== PF3D7_1106500 (Uncharacterized protein) in Plasmodium falciparum ==

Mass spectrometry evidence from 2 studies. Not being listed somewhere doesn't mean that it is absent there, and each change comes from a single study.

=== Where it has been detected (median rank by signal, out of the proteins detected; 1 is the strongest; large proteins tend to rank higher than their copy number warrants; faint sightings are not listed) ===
- gametocytes  rank 2200 of 4300 (1 study)
- asexual blood stage (Plasmodium falciparum with Homo sapiens)  rank 3700 of 5900 (1 study)

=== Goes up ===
- GD1 knockout vs wild type, day 3 — Plasmodium falciparum gametocytes in cultured human red blood cells — 1.5× (n=5)